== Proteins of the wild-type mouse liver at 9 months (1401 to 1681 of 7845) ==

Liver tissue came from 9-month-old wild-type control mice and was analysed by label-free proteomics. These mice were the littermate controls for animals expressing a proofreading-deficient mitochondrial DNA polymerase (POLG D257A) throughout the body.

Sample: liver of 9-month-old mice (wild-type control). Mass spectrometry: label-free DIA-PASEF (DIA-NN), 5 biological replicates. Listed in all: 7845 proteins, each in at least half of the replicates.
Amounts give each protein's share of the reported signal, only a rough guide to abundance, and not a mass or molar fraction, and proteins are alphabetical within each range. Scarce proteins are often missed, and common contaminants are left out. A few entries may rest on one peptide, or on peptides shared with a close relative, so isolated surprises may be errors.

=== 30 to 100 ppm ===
Symbol	Name
Abcb10	ATP-binding cassette sub-family B member 10, mitochondrial
Abcc3	ATP-binding cassette sub-family C member 3
Abcg2	Broad substrate specificity ATP-binding cassette transporter ABCG2
Abhd11	sn-1-specific diacylglycerol lipase ABHD11
Acot13	Acyl-coenzyme A thioesterase 13
Acp5	Tartrate-resistant acid phosphatase type 5
Acp6	Lysophosphatidic acid phosphatase type 6
Actbl2	Beta-actin-like protein 2
Actr1b	Beta-centractin
Adprhl1	Inactive ADP-ribosyltransferase ARH2
Agpat3	1-acyl-sn-glycerol-3-phosphate acyltransferase gamma
Aimp1	Aminoacyl tRNA synthase complex-interacting multifunctional protein 1
Akap1	A-kinase anchor protein 1, mitochondrial
Akr1b1	Aldo-keto reductase family 1 member B1
Alcam	CD166 antigen
Anxa3	Annexin A3
Ap3b1	AP-3 complex subunit beta-1
Api5	Apoptosis inhibitor 5
Apoo	MICOS complex subunit Mic26
Aqp1	Aquaporin-1
Arfgef2	Brefeldin A-inhibited guanine nucleotide-exchange protein 2
Arl8b	ADP-ribosylation factor-like protein 8B
Arpc5	Actin-related protein 2/3 complex subunit 5
Asgr2	Asialoglycoprotein receptor 2
Atg7	Ubiquitin-like modifier-activating enzyme ATG7
Atp5mj	ATP synthase F(0) complex subunit j, mitochondrial
Atp6v0d1	V-type proton ATPase subunit d 1
Bag6	Large proline-rich protein BAG6
Bcap31	B-cell receptor-associated protein 31
Bpgm	Bisphosphoglycerate mutase
Btf3l4	Transcription factor BTF3 homolog 4
Bzw1	eIF5-mimic protein 2
C1qbp	Complement component 1 Q subcomponent-binding protein, mitochondrial
Cab39	Calcium-binding protein 39
Capns1	Calpain small subunit 1
Casq2	Calsequestrin-2
Ccdc22	Coiled-coil domain-containing protein 22
Ccs	Copper chaperone for superoxide dismutase
Cdc42bpb	Serine/threonine-protein kinase MRCK beta
Cdo1	Cysteine dioxygenase type 1
Cept1	Choline/ethanolaminephosphotransferase 1
Cfb	Complement factor B
Chd4	Chromodomain-helicase-DNA-binding protein 4
Chp1	Calcineurin B homologous protein 1
Clic1	Chloride intracellular channel protein 1
Clic4	Chloride intracellular channel protein 4
Clip1	CAP-Gly domain-containing linker protein 1
Cmah	Cytidine monophosphate-N-acetylneuraminic acid hydroxylase
Cnn3	Calponin-3
Cnot1	CCR4-NOT transcription complex subunit 1
Col1a1	Collagen alpha-1(I) chain
Copg2	Coatomer subunit gamma-2
Cops4	COP9 signalosome complex subunit 4
Coq6	Ubiquinone biosynthesis monooxygenase COQ6, mitochondrial
Coro7	Coronin-7
Cpt1b	Carnitine O-palmitoyltransferase 1, muscle isoform
Crip2	Cysteine-rich protein 2
Cul2	Cullin-2
Cyp2b9	Cytochrome P450 2B9
Dbnl	Drebrin-like protein
Dcaf11	DDB1- and CUL4-associated factor 11
Dcps	m7GpppX diphosphatase
Dctn1	Dynactin subunit 1
Dcun1d1	DCN1-like protein 1
Ddx21	Nucleolar RNA helicase 2
Dera	Deoxyribose-phosphate aldolase
Derl1	Derlin-1
Dhx15	ATP-dependent RNA helicase DHX15
Diaph1	Protein diaphanous homolog 1
Dlg1	Disks large homolog 1
Dnajc13	DnaJ heat shock protein family (Hsp40) member C13
Dnajc3	DnaJ homolog subfamily C member 3
Dsg2	Desmoglein-2
Dync1li1	Cytoplasmic dynein 1 light intermediate chain 1
Eefsec	Selenocysteine-specific elongation factor
Efr3a	Protein EFR3 homolog A
Eif1ax	Eukaryotic translation initiation factor 1A, X-chromosomal
Eif3g	Eukaryotic translation initiation factor 3 subunit G
Eif3h	Eukaryotic translation initiation factor 3 subunit H
Eif4h	Eukaryotic translation initiation factor 4H
Eif6	Eukaryotic translation initiation factor 6
Elavl1	ELAV-like protein 1
Elob	Elongin-B
Eml2	Echinoderm microtubule-associated protein-like 2
Endog	Endonuclease G, mitochondrial
Epb41l2	Band 4.1-like protein 2
Eps15l1	Epidermal growth factor receptor substrate 15-like 1
Erp29	Endoplasmic reticulum resident protein 29
Fabp2	Fatty acid-binding protein, intestinal
Fabp3	Fatty acid-binding protein, heart
Fam234a	Protein FAM234A
Fubp1	Far upstream element-binding protein 1
G6pdx	Glucose-6-phosphate 1-dehydrogenase X
Gaa	Lysosomal alpha-glucosidase
Gale	UDP-glucose 4-epimerase
Galt	Galactose-1-phosphate uridylyltransferase
Gbf1	Golgi-specific brefeldin A-resistance guanine nucleotide exchange factor 1
Get3	ATPase GET3
Gmps	GMP synthase [glutamine-hydrolyzing]
Gna11	Guanine nucleotide-binding protein subunit alpha-11
Gna13	Guanine nucleotide-binding protein subunit alpha-13
Gorasp2	Golgi reassembly-stacking protein 2
Gps1	COP9 signalosome complex subunit 1
Gpx4	Phospholipid hydroperoxide glutathione peroxidase GPX4
Grb2	Growth factor receptor-bound protein 2
Gsdmd	Gasdermin-D
Gsn	Gelsolin
Gstm7	Glutathione S-transferase Mu 7
Hacd3	Very-long-chain (3R)-3-hydroxyacyl-CoA dehydratase 3
Hcfc1	Host cell factor 1
Hdhd3	Haloacid dehalogenase-like hydrolase domain-containing protein 3
Hectd1	E3 ubiquitin-protein ligase HECTD1
Hexb	Beta-hexosaminidase subunit beta
Hmgn5	High mobility group nucleosome-binding domain-containing protein 5
Hnmt	Histamine N-methyltransferase
Hnrnpa0	Heterogeneous nuclear ribonucleoprotein A0
Hpgd	15-hydroxyprostaglandin dehydrogenase [NAD(+)]
Hspa1b/Hspa1a	Heat shock 70 kDa protein 1B
Hspb8	Heat shock protein beta-8
Idi1	Isopentenyl-diphosphate Delta-isomerase 1
Ighg2b	Immunoglobulin heavy constant gamma 2B
Igkv5-39	Immunoglobulin kappa variable 5-39
Igtp	Immunity-related GTPase family M protein 3
Ilk	Scaffold protein ILK
Impdh2	Inosine-5'-monophosphate dehydrogenase 2
Itga1	Integrin alpha-1
Itpa	Inosine triphosphate pyrophosphatase
Jup	Junction plakoglobin
Klc4	Kinesin light chain 4
Lama2	Laminin subunit alpha-2
Lamb2	Laminin subunit beta-2
Ldhb	L-lactate dehydrogenase B chain
Lgmn	Legumain
Lmf1	Lipase maturation factor 1
Lpp	Lipoma-preferred partner homolog
Lrrc47	Leucine-rich repeat-containing protein 47
Lsr	Lipolysis-stimulated lipoprotein receptor
Lss	Lanosterol synthase
Lum	Lumican
Lyn	Tyrosine-protein kinase Lyn
Map4	Microtubule-associated protein 4
Mapk14	Mitogen-activated protein kinase 14
Mat2a	S-adenosylmethionine synthase isoform type-2
Memo1	Protein MEMO1
Metap2	Methionine aminopeptidase 2
Mpdu1	Mannose-P-dolichol utilization defect 1 protein
Mta2	Metastasis-associated protein MTA2
Mtco1	Cytochrome c oxidase subunit 1
Mtx1	Metaxin-1
Mup7	Major urinary protein 7
Mybbp1a	Myb-binding protein 1A
Mylk	Myosin light chain kinase, smooth muscle
Myo1d	Unconventional myosin-Id
Naga	Alpha-N-acetylgalactosaminidase
Nap1l4	Nucleosome assembly protein 1-like 4
Nat8	N-acetyltransferase 8
Ndufa6	NADH dehydrogenase [ubiquinone] 1 alpha subcomplex subunit 6
Ndufb3	NADH dehydrogenase [ubiquinone] 1 beta subcomplex subunit 3
Ndufb7	NADH dehydrogenase [ubiquinone] 1 beta subcomplex subunit 7
Ndufv3	NADH dehydrogenase [ubiquinone] flavoprotein 3, mitochondrial
Nfu1	NFU1 iron-sulfur cluster scaffold homolog, mitochondrial
Nid1	Nidogen-1
Nono	Non-POU domain-containing octamer-binding protein
Nop56	Nucleolar protein 56
Npepl1	Probable aminopeptidase NPEPL1
Nploc4	Nuclear protein localization protein 4 homolog
Nsun2	RNA cytosine C(5)-methyltransferase NSUN2
Nudc	Nuclear migration protein nudC
Nudt19	Acyl-coenzyme A diphosphatase NUDT19
Osbp	Oxysterol-binding protein 1
Ostf1	Osteoclast-stimulating factor 1
OTTMUSWSBG00059284	Immunity related GTPase family D
Oxsr1	Serine/threonine-protein kinase OSR1
Pabpc4	Polyadenylate-binding protein
Pacsin3	Protein kinase C and casein kinase II substrate protein 3
Pafah1b1	Platelet-activating factor acetylhydrolase IB subunit beta
Pafah2	Platelet-activating factor acetylhydrolase 2, cytoplasmic
Parp4	Protein mono-ADP-ribosyltransferase PARP4
Parp9	Protein mono-ADP-ribosyltransferase PARP9
Pcbp2	Poly(rC)-binding protein 2
Pdcd4	Programmed cell death protein 4
Pdhx	Pyruvate dehydrogenase protein X component, mitochondrial
Pdk1	[Pyruvate dehydrogenase (acetyl-transferring)] kinase isozyme 1, mitochondrial
Pdk2	[Pyruvate dehydrogenase (acetyl-transferring)] kinase isozyme 2, mitochondrial
Pex1	Peroxisomal ATPase PEX1
Pfas	Phosphoribosylformylglycinamidine synthase
Pgm3	Phosphoacetylglucosamine mutase
Pgrmc2	Membrane-associated progesterone receptor component 2
Phkb	Phosphorylase b kinase regulatory subunit beta
Pkp2	Plakophilin-2
Plbd1	Phospholipase B-like 1
Plcd1	1-phosphatidylinositol 4,5-bisphosphate phosphodiesterase delta-1
Plxnb2	Plexin-B2
Pnpt1	Polyribonucleotide nucleotidyltransferase 1, mitochondrial
Pon2	Serum paraoxonase/arylesterase 2
Ppcs	Phosphopantothenate--cysteine ligase
Ppm1a	Protein phosphatase 1A
Ppm1b	Protein phosphatase 1B
Prkar1a	cAMP-dependent protein kinase type I-alpha regulatory subunit
Prkar2a	cAMP-dependent protein kinase type II-alpha regulatory subunit
Prpsap2	Phosphoribosyl pyrophosphate synthase-associated protein 2
Prrc2c	Protein PRRC2C
Prxl2a	Peroxiredoxin-like 2A
Psmb7	Proteasome subunit beta type-7
Psmd8	26S proteasome non-ATPase regulatory subunit 8
Psmd9	26S proteasome non-ATPase regulatory subunit 9
Ptms	Parathymosin
Ptpa	Serine/threonine-protein phosphatase 2A activator
Pygb	Glycogen phosphorylase, brain form
Q5EBG8	Uncharacterized protein C1orf50 homolog
Rab6a	Ras-related protein Rab-6A
Rabggta	Geranylgeranyl transferase type-2 subunit alpha
Rbbp4	Histone-binding protein RBBP4
Rbm14	RNA-binding protein 14
Rbmx	RNA-binding motif protein, X chromosome
Rdh16f2	Cis-retinol/3alpha hydroxysterol short-chain dehydrogenase-like protein
Rer1	Protein RER1
Rigi	Antiviral innate immune response receptor RIG-I
Rpl29	Large ribosomal subunit protein eL29
Rplp1	Large ribosomal subunit protein P1
Rps15	Small ribosomal subunit protein uS19
Rps29	Small ribosomal subunit protein uS14
Rsu1	Ras suppressor protein 1
Rtn4	Reticulon-4
RTRAF	RNA transcription, translation and transport factor protein
Ruvbl1	RuvB-like 1
Scfd1	Sec1 family domain-containing protein 1
Scrn3	Secernin-3
Sec16a	Protein transport protein Sec16A
Sec16b	Protein transport protein Sec16B
Selenoo	Protein adenylyltransferase SelO, mitochondrial
Serpinf2	Alpha-2-antiplasmin
Serping1	Plasma protease C1 inhibitor
Set	Protein SET
Sf3a1	Splicing factor 3A subunit 1
Sirt5	NAD-dependent protein deacylase sirtuin-5, mitochondrial
Slc16a1	Monocarboxylate transporter 1
Slc25a21	Mitochondrial 2-oxodicarboxylate carrier
Slc25a42	Mitochondrial coenzyme A transporter SLC25A42
Smc1a	Structural maintenance of chromosomes protein 1A
Snrpn	Small nuclear ribonucleoprotein-associated protein N
Soat2	Sterol O-acyltransferase 2
Spcs2	Signal peptidase complex subunit 2
Srm	Spermidine synthase
Srpra	Signal recognition particle receptor subunit alpha
Srrm2	Serine/arginine repetitive matrix protein 2
Srrt	Serrate RNA effector molecule homolog
Srsf2	Serine/arginine-rich splicing factor 2
Stat5b	Signal transducer and activator of transcription 5B
Stim1	Stromal interaction molecule 1
Sts	Steryl-sulfatase
Sult1b1	Sulfotransferase 1B1
Taco1	Translational activator of cytochrome c oxidase 1
Tat	Tyrosine aminotransferase
Tcerg1	Transcription elongation regulator 1
Tjp2	Tight junction protein 2
Tmed4	Transmembrane emp24 domain-containing protein 4
Tmem30a	Cell cycle control protein 50A
Tmem33	Transmembrane protein 33
Tnnc1	Troponin C, slow skeletal and cardiac muscles
Tnni3	Troponin I, cardiac muscle
Tnpo1	Transportin-1
Top1	DNA topoisomerase 1
Tor1aip2	Torsin-1A-interacting protein 2
Tpd52l2	Tumor protein D54
Tram1	Translocating chain-associated membrane protein 1
Tsn	Translin
Txndc12	Thioredoxin domain-containing protein 12
U2af2	Splicing factor U2AF 65 kDa subunit
Ubxn1	UBX domain-containing protein 1
Ugt3a1	UDP-glucuronosyltransferase 3A1
Usp15	Ubiquitin carboxyl-terminal hydrolase 15
Usp4	Ubiquitin carboxyl-terminal hydrolase 4
Usp47	Ubiquitin carboxyl-terminal hydrolase 47
Vat1	Synaptic vesicle membrane protein VAT-1 homolog
Vnn1	Pantetheinase
Vps4b	Vacuolar protein sorting-associated protein 4B
Wars1	Tryptophan--tRNA ligase, cytoplasmic
Xpo7	Exportin-7
Ywhab	14-3-3 protein beta/alpha
Zmpste24	CAAX prenyl protease 1 homolog